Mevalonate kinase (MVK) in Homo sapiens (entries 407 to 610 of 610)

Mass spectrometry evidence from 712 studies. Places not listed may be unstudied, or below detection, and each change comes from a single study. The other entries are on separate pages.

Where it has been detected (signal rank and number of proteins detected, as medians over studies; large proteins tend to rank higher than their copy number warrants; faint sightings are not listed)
CD4+ T cells	rank 4500 of 7700 (1 study)
hepatic stellate cells	rank 4100 of 6400 (1 study)
pancreatic islets	rank 4300 of 6900 (1 study)
QBI-293 cells	rank 4300 of 7000 (1 study)
Flp-In 293 cells	rank 4500 of 7700 (1 study)
HEL92.1.7 cells	rank 3900 of 5800 (1 study)
MM.1S cells	rank 4300 of 6900 (4 studies, 2900 to 4300)
colorectal tumor	rank 5200 of 10000 (1 study)
KG-1 cells	rank 4000 of 6000 (1 study)
valve interstitial cells	rank 4600 of 7600 (1 study)
iPSC-derived retinal pigment epithelium	rank 4600 of 7600 (1 study)
articular chondrocytes	rank 4500 of 7200 (1 study)
KG-1a cells	rank 4100 of 6000 (1 study)
SET-2 cells	rank 4100 of 5900 (1 study)
iPSC-derived midbrain progenitor cells	rank 4400 of 6700 (1 study)
MOLT-4 cells	rank 4200 of 6100 (1 study)
myocardium	rank 4100 of 6000 (1 study)
cardiac endothelial cells	rank 4900 of 8400 (1 study)
kidney endothelial cells	rank 5000 of 8500 (1 study)
brain endothelial cells	rank 5000 of 8500 (1 study)
KYSE-270 cells	rank 4900 of 8300 (1 study)
breast	rank 4700 of 7300 (1 study)
iPSC-derived endothelial cells	rank 4500 of 6700 (1 study)
lung endothelial cells	rank 5100 of 8500 (1 study)
pericytes	rank 4500 of 6500 (1 study)
blood outgrowth endothelial cells	rank 5100 of 8300 (1 study)
T-ALL cells	rank 4800 of 7500 (1 study)
endothelial colony forming cells	rank 5100 of 8300 (1 study)
pancreatic tumor	rank 5100 of 8200 (2 studies, 5100 to 5200)
SEM cells	rank 5200 of 8100 (1 study)
A2780 cells	rank 4900 of 7300 (1 study)
CD34+ hematopoietic stem/progenitor cells	rank 4900 of 7000 (1 study)
mobilized peripheral blood CD34+ cells	rank 5500 of 8300 (1 study)
BT-20 cells	rank 5500 of 8100 (1 study)

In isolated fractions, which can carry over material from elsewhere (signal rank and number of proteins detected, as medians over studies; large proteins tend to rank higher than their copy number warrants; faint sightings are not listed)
brain white matter, myelin	rank 620 of 4600 (1 study)
fibroblasts, cytosol	rank 1000 of 6100 (1 study)
fibroblasts, cytosol (Homo sapiens with Murine respirovirus)	rank 1100 of 5900 (1 study)
spinal cord, synaptoneurosomes	rank 1100 of 5500 (1 study)

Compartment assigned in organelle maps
cytosol	HEK293 cells, SGBS adipocytes, SGBS preadipocytes, THP-1 cells, iNeurons, iPSC-CMs, A549 cells

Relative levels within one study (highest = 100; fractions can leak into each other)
autonomic ganglia cancer cell lines 100, pleura cancer cell lines 63, breast cancer cell lines 56, haematopoietic and lymphoid cancer cell lines 52, down to ovary cancer cell lines 31
SK-BR-3 cells 100, HCC70 cells 62, HCC1569 cells 59, HCC1187 cells 59, down to HCC1954 cells 35
HCC1419 cells 100, T47D cells 51, MCF7 cells 51, HCC38 cells 40, down to SUM149PT cells 26
SUM185PE cells 100, MDA-MB-453 cells 69, HCC2157 cells 63, HCC1599 cells 44, down to MDA-MB-231 cells 35
hepatocytes 100, liver sinusoidal endothelial cells 31, Kupffer cells 12, hepatic stellate cells 9
MOLM-13 cells 100, ML-2 cells 98, SD-1 cells 87, RS4;11 cells 80, down to MM6 cells 12
SK-MEL-3 cells 100, SK-MEL-1 cells 81, G-361 cells 62, SH-4 cells 61, down to RPMI-7951 cells 38
COG-LL-356h cells 100, CCRF-SB cells 93, BE-13 cells 62, CCRF-HSB-2 cells 56, down to COG-LL-355h cells 27
COR-L24 cells 100, TT cells 16, KYSE-270 cells 6, SU.86.86 cells 3
SK-N-AS cells 100, CAL-33 cells 60, Jurkat cells 34, HEK293T cells 18
Huh7 cells 100, HuH-1 cells 54, HuH-6 cells 50, HepG2 cells 49, down to SNU-182 cells 12
MCF7 cells 100, A431 cells 69, SK-MEL-147 cells 65, BLM cells 60, down to Jurkat cells 29
Panc 10.05 cells 100, AsPC-1 cells 48, PANC-1 cells 34, MIA PaCa-2 cells 24, down to SW1990 cells 16
Huh7 cells 100, HuH-1 cells 54, Huh-6 cells 50, HepG2 cells 49, down to SNU-182 cells 12
fractions of neural stem cells: cytosol 100, whole 85, nucleus 27
NOMO-1 cells 100, K562 cells 65, MOLM-16 cells 36

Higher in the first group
human A375 melanoma cells | gemcitabine plus JNK-IN-8 vs gemcitabine alone | 1.8-fold (n=3)
human A549 cells | PR8 wild-type influenza A virus infection vs mock | 1.8-fold (n=6)
human A549 lung carcinoma cells | PRDX6 knockdown vs control siRNA | 1.6-fold (n=3)
adrenal gland tissue from children | adrenocortical tumour vs normal adrenal tissue | 5.2-fold (n=32)
primary B cells isolated from human peripheral blood and cultured | EBV infection (2 days) vs uninfected | 1.3-fold (n=3)
primary B cells isolated from human peripheral blood and cultured | EBV infection (4 days) vs uninfected | 2-fold (n=3)
primary B cells isolated from human peripheral blood and cultured | EBV infection (7 days) vs uninfected | 2.4-fold (n=3)
primary B cells isolated from human peripheral blood and cultured | EBV infection (14 days) vs uninfected | 2.3-fold (n=3)
primary B cells isolated from human peripheral blood and cultured | EBV infection (28 days) vs uninfected | 2.7-fold (n=3)
human Calu-3 cells | SARS-CoV-2 infection (24 h) vs mock | 1.8-fold (n=3)
human cerebral organoids derived from stem cells | day 43 vs day 0 of differentiation | 1.5-fold (n=4)
human cerebral organoids derived from stem cells | day 70 vs day 0 of differentiation | 1.4-fold (n=4)
primary chronic lymphocytic leukemia B cells from peripheral blood of patients, cultured ex vivo | 96 h after BCR stimulation vs before stimulation | 7.7-fold (n=6)
differentiated epithelial cells of human colon organoids grown in vitro vs stem cells of human colon organoids grown in vitro | differentiated cells vs stem cells | 1.9-fold (n=3)
primary human coronary artery endothelial cells cultured for 7 days | 1% O2 vs 20% O2 for 7 days | 3.3-fold (n=5)
10-week cortical organoids differentiated from human induced pluripotent stem cells vs human induced pluripotent stem cells (UCLiOO017-A-1 line) | cortical organoids (IDMA medium) vs undifferentiated iPSCs | 5-fold (n=3)
10-week cortical organoids differentiated from human induced pluripotent stem cells vs human induced pluripotent stem cells (UCLiOO017-A-1 line) | cortical organoids (BrainPhys medium) vs undifferentiated iPSCs | 4.2-fold (n=3)
normal human dermal fibroblasts cultured in vitro | conversion into adipocyte-like cells vs non-converted fibroblasts | 1.8-fold (n=6)
adipocytes differentiated in culture from stromal vascular fraction cells of human subcutaneous adipose tissue | rosiglitazone vs solvent control | 5.3-fold (n=7)
microdissected parenchymal regions of pancreas from pancreatic ductal adenocarcinoma patients | neoplastic parenchyma vs histologically healthy acinar parenchyma | 2.9-fold (n=9)
human Hap1 cells | chloroquine vs untreated | 1.6-fold (n=2)
human Hap1 cells | chloroquine vs untreated, both DDI2 knockout | 1.7-fold (n=2)
human HCT116 colorectal cancer cells | BRG1 knockout after 8 months vs early time point | 1.5-fold (n=2)
human HCT116 cells with auxin-inducible degron-tagged UPF1 | auxin-induced UPF1 depletion (12 h) vs DMSO | 2.4-fold (n=3)
human HCT116 cells with auxin-inducible degron-tagged UPF1 | auxin-induced UPF1 depletion (15 h) vs DMSO | 2.9-fold (n=5)
human HCT116 cells with auxin-inducible degron-tagged UPF1 | auxin-induced UPF1 depletion (18 h) vs DMSO | 3.1-fold (n=5)
human HCT116 cells with auxin-inducible degron-tagged UPF1 | auxin-induced UPF1 depletion (24 h) vs DMSO | 4.3-fold (n=4)
human HCT116 colorectal cancer cells | CSC-enriched spheroids in serum-free 3D culture vs adherent parental cells in serum-containing medium | 8-fold (n=3)
CD34-positive hematopoietic stem cells from mobilized peripheral blood of healthy donors, expanded in vitro | 14 days on 3D PDMS scaffolds vs day 0 | 2.1-fold (n=4)
human induced pluripotent stem cells undergoing hepatogenic differentiation | day 12 of hepatogenic differentiation vs day 0 undifferentiated | 2.9-fold (n=4)
human induced pluripotent stem cells undergoing hepatogenic differentiation | day 12 of HC3X differentiation vs day 0 undifferentiated | 4.4-fold (n=4)
human induced pluripotent stem cells undergoing hepatogenic differentiation | day 20 of HC3X differentiation vs day 0 undifferentiated | 3.7-fold (n=4)
human HL-60 acute myeloid leukemia cells | venetoclax-azacitidine resistant subline vs parental | 2.3-fold (n=4)
proliferative early-passage human IMR90 lung fibroblasts | serum starvation (0.01% FBS, 1 day) vs complete medium | 4.9-fold (n=3)
human hiPSC-derived Ngn2-induced neurons vs human hiPSCs | Ngn2-induced neurons (18 days) vs hiPSCs | 4.1-fold (n=2)
H9 human embryonic stem cells differentiating into induced neurons by NGN2 induction | day 2 vs day 0 of neuronal differentiation | 1.8-fold (n=2)
H9 human embryonic stem cells differentiating into induced neurons by NGN2 induction | day 4 vs day 0 of neuronal differentiation | 1.4-fold (n=2)
H9 human embryonic stem cells differentiating into induced neurons by NGN2 induction | day 8 vs day 0 of neuronal differentiation | 1.4-fold (n=2)
H9 human embryonic stem cells differentiating into induced neurons by NGN2 induction | day 10 vs day 0 of neuronal differentiation | 1.6-fold (n=2)
H9 human embryonic stem cells differentiating into induced neurons by NGN2 induction | day 12 vs day 0 of neuronal differentiation | 1.5-fold (n=2)
human iPSC-derived NGN2-induced glial-free excitatory neurons (igNeurons) differentiated from iPSCs | day 40 neurons vs undifferentiated iPSCs | 2.4-fold (n=3)
human iPSC-derived cells carrying doxycycline-inducible NGN2, cultured feeder-free | day 7 of neuronal induction vs undifferentiated iPSCs | 2.3-fold (n=3)
human iPSC-derived cells carrying doxycycline-inducible NGN2, cultured feeder-free | day 14 of neuronal induction vs undifferentiated iPSCs | 2.7-fold (n=3)
human iPSC-derived cardiomyocytes | day 60 vs day 5 of maturation, wild type | 3.1-fold (n=3)
human induced pluripotent stem cells differentiated into keratinocytes in culture | day 17 of differentiation vs day 0 | 3.9-fold (n=5)
human KOLF2.1J iPSCs differentiated into neurons in culture | day 7 of neuronal differentiation vs undifferentiated iPSCs | 2.2-fold (n=5)
human KOLF2.1J iPSCs differentiated into neurons in culture | day 10 of neuronal differentiation vs undifferentiated iPSCs | 2.1-fold (n=5)
human KOLF2.1J iPSCs differentiated into neurons in culture | day 14 of neuronal differentiation vs undifferentiated iPSCs | 2.5-fold (n=5)
human KOLF2.1J iPSCs differentiated into neurons in culture | day 21 of neuronal differentiation vs undifferentiated iPSCs | 3.7-fold (n=5)
human KOLF2.1J iPSCs differentiated into neurons in culture | day 28 of neuronal differentiation vs undifferentiated iPSCs | 4.9-fold (n=5)
human NGN3-inducible iPSC-derived neurons (NGN3m line) differentiated in culture | day 3 vs day 0 of doxycycline-induced NGN3 differentiation | 1.6-fold (n=3)
human NGN3-inducible iPSC-derived neurons (NGN3m line) differentiated in culture | day 5 vs day 0 of doxycycline-induced NGN3 differentiation | 1.8-fold (n=3)
human K562 leukemia cells | CDS2 knockout vs control sgRNA | 2.3-fold (n=4)
kidney organoids differentiated from human induced pluripotent stem cells | day 34 vs day 22 of differentiation | 11-fold (n=3)
immortalized human KM155C25 skeletal muscle satellite cells | differentiation day 3 (72 h) vs proliferating myoblasts (day -1) | 1.5-fold (n=3)
immortalized human KM155C25 skeletal muscle satellite cells | differentiation day 4 (96 h) vs proliferating myoblasts (day -1) | 2.1-fold (n=3)
fresh-frozen tumour tissue from patients with liver or bile duct cancers | hepatocellular carcinoma vs intrahepatic cholangiocarcinoma on normal liver | 5.4-fold (n=6)
human LUHMES cells differentiated towards neurons in culture | day 15 of differentiation vs day 0, wild type | 2.8-fold (n=3)
human MCF7 breast cancer cells | long-term estrogen-deprived (LTED) vs parental, both serum-starved and unstimulated | 1.7-fold (n=3)
human MCF7 breast cancer cells | long-term estrogen-deprived (LTED) cells in their own estrogen-free medium vs parental cells in normal medium | 2.2-fold (n=3)
human MCF7 breast cancer cells | long-term estrogen deprivation vs parental regular medium | 2.1-fold (n=3)
human MDA-MB-231 breast cancer cells | palbociclib (7 days) vs DMSO, in serum-containing medium | 2.5-fold (n=2)
human MDA-MB-231 breast cancer cells | palbociclib (7 days) vs DMSO, serum-free medium for the last 24 h | 1.8-fold (n=3)
serum-free culture medium of human MDA-MB-231 breast cancer cells | palbociclib (7 days) vs DMSO | 1.5-fold (n=3)
human MP41 uveal melanoma cells expressing Cas9 with a doxycycline-inducible CDS2 sgRNA | doxycycline-induced CDS2 knockout vs DMSO vehicle | 1.4-fold (n=3)
human MUTZ-3-derived dendritic-like cells | POEA (24 h) vs water | 6-fold (n=3)
primary human myotubes differentiated in culture from skeletal muscle myoblasts in serum-free medium | IGF1 supplementation vs none, day 5 of differentiation | 2.1-fold (n=4)
primary human myotubes differentiated in culture from skeletal muscle myoblasts in serum-free medium | IGF1 supplementation vs none, day 7 of differentiation | 2-fold (n=4)
primary human myotubes differentiated in culture from skeletal muscle myoblasts in serum-free medium | IGF1 supplementation vs none, day 8 of differentiation | 1.7-fold (n=4)
primary human myotubes differentiated in culture from skeletal muscle myoblasts in serum-free medium | IGF1 supplementation vs none, day 9 of differentiation | 1.5-fold (n=4); this study has 2 more such comparisons
human NCI-H2030 lung cancer cells | CDS2 knockout vs control sgRNA | 1.8-fold (n=4)
human OMM2.5 uveal melanoma cells expressing Cas9 with a doxycycline-inducible CDS2 sgRNA | doxycycline-induced CDS2 knockout vs DMSO vehicle | 1.6-fold (n=3)
human PANC-1 pancreatic cancer cells | RMC-7977 (168 h) vs DMSO | 2-fold (n=3)
human pancreatic ductal adenocarcinoma cells | JWJ-01-306 (3 days) vs DMSO | 1.5-fold (n=3)
human pancreatic ductal adenocarcinoma cells | JWJ-01-306 (5 days) vs DMSO | 3.1-fold (n=3)
human pancreatic ductal adenocarcinoma cells | sotorasib plus JWJ-01-306 vs sotorasib alone (5 days) | 2.6-fold (n=3)
pancreatic cells differentiated in vitro from human embryonic stem cell line HUES8 | day 59 duct-like organoids vs day 13 pancreatic progenitors | 2.3-fold (n=3)
human RD-ES Ewing sarcoma cells with doxycycline-inducible EWSR1-FLI1 shRNA | doxycycline-induced EWSR1-FLI1 knockdown vs untreated | 1.8-fold (n=3)
human ReNcell neural stem cells differentiated into neurons | day 8 vs day 0 of neuronal induction, 2D culture | 1.3-fold (n=2)
human ReNcell neural stem cells differentiated into neurons | day 18 vs day 0 of neuronal induction, 2D culture | 1.4-fold (n=2)
human RPE1 cells arrested in G1 with palbociclib | palbociclib alone (enlarged) vs palbociclib plus Torin1 for 6 days | 2.4-fold (n=3)
human RPE1 cells arrested in G1 with palbociclib | enlarged cells vs contact-inhibited cells, both in palbociclib for 6 days | 1.7-fold (n=3)
human SH-SY5Y neuroblastoma cells | differentiated vs undifferentiated, wild type | 1.6-fold (n=3)
human SK-MEL-2 melanoma cells | CDS2 knockout vs control sgRNA | 1.6-fold (n=4)
human SK-N-BE2 neuroblastoma cells | VZV infection (22 h) vs uninfected | 1.6-fold (n=4)
human naive pluripotent stem cells differentiated in 2D culture toward trophectoderm | 2% DMSO vs N2B27 medium without DMSO | 1.8-fold

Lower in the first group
human A375 melanoma cells | riboflavin-deficient vs 1 µM riboflavin medium, 144 h | 1.7-fold (n=5)
human A375 melanoma cells | CR-1-31-B (10 nM, 36 h) vs DMSO | 1.9-fold (n=4)
BRAF-inhibitor-resistant human A375R melanoma cells selected with PLX4032 | CR-1-31-B (10 nM, 36 h) vs DMSO | 1.6-fold (n=4)
primary human brain astrocytes cultured from healthy cortical tissue | SARS-CoV-2 infection vs mock | 1.4-fold (n=3)
primary human brain astrocytes cultured from healthy cortical tissue | HIV-1 and SARS-CoV-2 co-infection vs mock | 1.4-fold (n=3)
human BxPC-3 pancreatic ductal adenocarcinoma cells | RS-35d (20 µM, 24 h) vs DMSO vehicle | 3.7-fold (n=3)
engineered cardiac microtissues from human embryonic stem cell-derived cardiomyocytes and fibroblasts | hESC-macrophage engraftment vs no macrophages, day 14 | 1.6-fold (n=9)
cultured human cells | covalent PIN1 inhibitor CL41 vs DMSO | 1.4-fold (n=2)
human neocortex-derived neuroepithelial stem cell cultures | 30 days of differentiation vs undifferentiated stem cells | 3.2-fold (n=3)
human neocortex-derived neuroepithelial stem cell cultures | 60 days of differentiation vs undifferentiated stem cells | 5.8-fold (n=3)
human neocortex-derived neuroepithelial stem cell cultures | 90 days of differentiation vs undifferentiated stem cells | 5.1-fold (n=3)
human neocortex-derived neuroepithelial stem cell cultures | 120 days of differentiation vs undifferentiated stem cells | 5.1-fold (n=2)
embryoid bodies differentiated from human hi12 iPSCs vs human hi12 induced pluripotent stem cells | embryoid bodies vs iPSCs | 1.5-fold (n=3)
FACS-sorted erythroid cells from in vitro differentiation of human CD34+ hematopoietic stem and progenitor cells | orthochromatic stage vs polychromatophilic stage | 2.3-fold (n=4)
human GSC456 glioblastoma stem cells | YRDC knockdown vs control knockdown, both in high threonine medium | 1.3-fold (n=4)
human HEK293 wild-type cells | hypoxia (1% O2, 1 week) vs normoxia (21% O2) | 1.8-fold (n=3)
human HEK293T cells | chronic heat stress 39 °C for 1 day vs 37 °C, wild type | 1.5-fold (n=3)
human HEK293T cells | chronic heat stress 39 °C for 4 days vs 37 °C, wild type | 1.8-fold (n=3)
human HEK293T cells | chronic heat stress 39 °C for 1 day vs 37 °C, Hsp90α knockout | 2.1-fold (n=3)
human HEK293T cells | chronic heat stress 39 °C for 4 days vs 37 °C, Hsp90α knockout | 2.2-fold (n=3); this study has 2 more such comparisons
human Hep3B hepatoma cells with endogenous PNPLA3 (HiBiT-tagged) | PNPLA3-I148M vs wild-type PNPLA3 | 1.3-fold (n=8)
human HFFF-TERT fibroblasts | MG132 (from 2 h after infection) vs no MG132, in vaccinia virus infection at 12 h | 1.4-fold (n=3)
human HL-60 clone 15 cells | sodium butyrate (0.5 mM, 5 days) vs undifferentiated | 1.9-fold (n=4)
human HL-60 clone 15 cells | sodium butyrate plus IL-5 (5 days) vs undifferentiated | 2-fold (n=4)
human HT29 colorectal cancer cells | PHD2 and GSTP1 double knockout vs control | 2.1-fold (n=3)
human Ff-I01 iPSCs differentiated into hepatocyte-like cells in 2D culture | day 7 of differentiation vs day 0 iPSCs | 1.9-fold (n=3)
human Ff-I01 iPSCs differentiated into hepatocyte-like cells in 2D culture | day 11 of differentiation vs day 0 iPSCs | 1.6-fold (n=3)
human K029A melanoma cells | chronic BRAF-inhibitor resistant vs parental, both DMSO-treated | 1.3-fold (n=3)
liver tissue from patients with hepatocellular carcinoma | hepatocellular carcinoma tumor vs adjacent non-tumor tissue | 3.6-fold (n=124)
liver tissue of hepatocellular carcinoma patients | hepatocellular carcinoma tumor vs matched adjacent non-tumor tissue | 2.1-fold (n=8)
formalin-fixed paraffin-embedded liver tissue from patients with hepatocellular carcinoma | lymphocyte-rich hepatocellular carcinoma vs adjacent normal tissue | 2.6-fold (n=13)
immune cell-depleted cell pellets (tumor, hepatocyte and stromal cells) from liver tissue of patients with hepatocellular carcinoma | hepatocellular carcinoma tumor vs adjacent non-tumorous liver | 2.5-fold (n=29)
human LNCaP prostate cancer cells vs human RWPE-1 benign prostate epithelial cells | LNCaP prostate cancer cells vs benign RWPE-1 cells, both in MEM | 1.5-fold (n=3)
human MCF-7 breast cancer cells | human plasma-like medium vs conventional DMEM, both in 2D culture | 1.6-fold (n=4)
human MDA-MB-231 breast cancer cells | actinomycin D (18 h) vs untreated | 1.7-fold (n=5)
extracellular vesicles secreted by human MOLM-14 acute myeloid leukemia cells | 100 nM crenolanib vs DMSO control | 1.8-fold (n=3)
extracellular vesicles secreted by human MOLM-14 acute myeloid leukemia cells | 10 nM crenolanib plus 50 nM HPI-1 vs DMSO control | 1.3-fold (n=3)
monocyte-derived myeloid cells from healthy human blood donors | CAF-induced MDSC vs immature dendritic cells | 1.6-fold (n=3)
hSYN1::dTomato-positive cells FACS-sorted from telencephalic organoids grown from human H9 dual reporter stem cells | day 120 vs day 40 in hSYN1::dTomato+ neurons | 1.7-fold (n=3)
human PaTu-8902 pancreatic cancer cells | 500 nM brequinar (7 days) vs DMSO | 1.5-fold (n=3)
human PaTu-8902 pancreatic cancer cells | 5 uM brequinar (7 days) vs DMSO | 1.6-fold (n=3)
human PC3 prostate cancer cells vs human RWPE-1 benign prostate epithelial cells | PC3 prostate cancer cells vs benign RWPE-1 cells, both in MEM | 1.9-fold (n=3)
human RD embryonal rhabdomyosarcoma cells | STAU1 knockdown vs control | 1.6-fold (n=3)
in vitro differentiated human SGBS adipocytes | 10 µM TBBPA vs DMSO (8 days) | 1.8-fold (n=4)
human SH-SY5Y neuroblastoma cells | retinoic acid (7 days) vs vehicle | quantified only in vehicle 7 d (n=3)
patient-derived SU-DIPGXIII diffuse midline glioma cells | FB23-2 (8 µM, 24 h) vs DMSO | quantified only in DMSO control (n=3)
human UM-Chor1 chordoma cells expressing Cas9 | TBXT-inhibiting DARPin D4 vs control DARPin E3_5, both with non-targeting sgRNA | 1.7-fold (n=3)
human UM-Chor1 chordoma cells expressing Cas9 | TBXT-inhibiting DARPin D4 vs control DARPin E3_5, both with IGFBP3 knockout | 1.6-fold (n=3)

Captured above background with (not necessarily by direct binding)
anti-HA pull-downs from human A375 melanoma cells | HA-EDEM2 pull-down vs empty vector pull-down | 8.3-fold (n=3)
His-PARP10 pull-downs from human HCT116 cell lysate | PARP10 pull-down vs control pull-down | quantified only in PARP10 (n=4)
RNA-binding protein pull-downs from human Jurkat T cells co-incubated with EVs from RBE cells | EV RNA-tagged pull-down vs control, 3 h co-incubation | quantified only in EV RNA 3 h (n=3)
RNA-binding protein pull-downs from human Jurkat T cells co-incubated with EVs from RBE cells | EV RNA-tagged pull-down vs control, 5 h co-incubation | quantified only in EV RNA 5 h (n=3)

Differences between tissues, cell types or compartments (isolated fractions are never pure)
Homo sapiens CD4+ T cells | nucleus vs cytosol, resting cells | 5.4-fold lower (n=3)
Homo sapiens CD4+ T cells | membrane/organelle fraction vs cytosol, resting cells | 4.2-fold lower (n=3)
Homo sapiens HEK293F cells | nuclear fraction vs cytoplasmic fraction | 2.9-fold lower (n=4)
Homo sapiens | hepatic stellate cells vs hepatocytes | 11-fold lower (n=3)
Homo sapiens | HepG2 cells vs PH5CH hepatocytes | 1.6-fold higher (n=3)
Homo sapiens | Huh-7 Lunet hepatoma cells vs HEK293 cells | 3.6-fold higher (n=4)
Homo sapiens | hiPS cells vs HEK293 cells, both carrying inducible KRAB-dCas9 | 3.1-fold higher (n=3)
Homo sapiens iPSC-derived cortical neurons | neurites vs somata, wild-type ZNF804A | 2-fold higher (n=5)
Homo sapiens | liver sinusoidal endothelial cells vs hepatocytes | 3.2-fold lower (n=3)
human neural stem cells | nucleus vs whole cell input | 2.5-fold lower (n=4)
human neural stem cells | nucleus vs cytosol | 3.4-fold lower (n=4)